Helicobacter pylori htpG – Chaperone protein HtpG

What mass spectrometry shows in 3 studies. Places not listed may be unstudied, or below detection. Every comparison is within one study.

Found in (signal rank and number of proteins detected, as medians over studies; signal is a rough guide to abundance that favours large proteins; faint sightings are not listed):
cultured cells; no. 140 of 1100 (3 studies, 29 to 150)

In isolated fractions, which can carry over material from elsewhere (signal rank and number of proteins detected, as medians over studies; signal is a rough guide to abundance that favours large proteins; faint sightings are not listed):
cultured cells, shaving supernatant; no. 110 of 800 (1 study)

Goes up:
trypsin shaving vs no trypsin, 10 min, unfixed cells, in shaving supernatant of live Helicobacter pylori strain J99 cells: 1.6× (n=4)
trypsin shaving vs no trypsin, 20 min, unfixed cells, in shaving supernatant of live Helicobacter pylori strain J99 cells: 1.9× (n=4)
trypsin shaving vs no trypsin, 30 min, unfixed cells, in shaving supernatant of live Helicobacter pylori strain J99 cells: 2.2× (n=4)